# CDC5 – Cell cycle serine/threonine-protein kinase CDC5/MSD2 in Saccharomyces cerevisiae [P32562]

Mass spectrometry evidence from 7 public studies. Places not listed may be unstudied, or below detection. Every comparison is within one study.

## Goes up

* Zeocin vs untreated, in wild-type cells — chromatin fraction of alpha-factor G1-arrested Saccharomyces cerevisiae cells — 4× (n=3)
* cdc20 meiotic null vs wild type, both at 10 h in sporulation medium — diploid SK1 budding yeast cells — 2.1× (n=2)
* ubc4 deletion vs wild type — exponentially growing Saccharomyces cerevisiae W303 cells in YEPD medium at 25 °C — 1.6× (n=3)

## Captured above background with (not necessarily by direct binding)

* Sgo1-FLAG pull-down vs untagged control — anti-FLAG pull-downs of Sgo1-6His-3FLAG from benomyl-arrested Saccharomyces cerevisiae cells vs anti-FLAG pull-downs of untagged Sgo1 from benomyl-arrested Saccharomyces cerevisiae cells — 2.5× (n=5)

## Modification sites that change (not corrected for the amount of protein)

* S73 phosphorylation (P32562): nitrogen starvation vs exponential growth, wild type — Saccharomyces cerevisiae wild-type cells grown in synthetic dextrose complete medium — 1.5× lower (n=6)
* T23 phosphorylation (P32562): rim15 deletion vs wild type, both treated with rapamycin for 1 h — Saccharomyces cerevisiae cells grown in synthetic dextrose complete medium — 2.1× lower (n=3)
* T23 phosphorylation (P32562): nitrogen starvation vs exponential growth, wild type — Saccharomyces cerevisiae wild-type cells grown in synthetic dextrose complete medium — 2.1× lower (n=6)
* T70 phosphorylation (P32562): nitrogen starvation vs exponential growth, wild type — Saccharomyces cerevisiae wild-type cells grown in synthetic dextrose complete medium — 2.3× lower (n=6)
* T70 and/or S73 phosphorylation (P32562): heat shock vs exponential growth, both untreated — Saccharomyces cerevisiae cells grown in SD medium — 3.7× lower (n=3)